## Canis lupus STT3A (Dolichyl-diphosphooligosaccharide--protein glycosyltransferase subunit STT3A)

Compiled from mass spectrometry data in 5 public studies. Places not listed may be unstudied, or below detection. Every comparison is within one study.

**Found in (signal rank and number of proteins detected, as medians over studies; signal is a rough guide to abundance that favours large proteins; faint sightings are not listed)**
• endothelial colony-forming cells [no. 930 of 7200 (1 study)]
• mammary tumor [no. 690 of 2000 (1 study)]

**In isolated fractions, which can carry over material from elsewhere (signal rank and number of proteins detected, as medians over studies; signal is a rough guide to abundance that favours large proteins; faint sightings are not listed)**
• proximal colon, mucus [no. 820 of 3200 (1 study)]
• duodenum, mucus [no. 910 of 3300 (1 study)]
• distal colon, mucus [no. 1000 of 3600 (1 study)]

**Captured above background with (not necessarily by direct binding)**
• OSBP-TurboID vs wild-type cells without TurboID — streptavidin pull-downs from canine MDCK cells stably expressing OSBP-TurboID-HA vs streptavidin pull-downs from wild-type canine MDCK cells without TurboID — quantified only in DMSO (n=3)
• claudin 12 pull-down vs GFP alone — anti-GFP pull-downs from MDCK-C7 cells expressing tagged human claudins or GFP — 2.1-fold (n=4)
• claudin 15 pull-down vs GFP alone — anti-GFP pull-downs from MDCK-C7 cells expressing tagged human claudins or GFP — 24-fold (n=4)
• claudin 5 pull-down vs GFP alone — anti-GFP pull-downs from MDCK-C7 cells expressing tagged human claudins or GFP — 2.8-fold (n=4)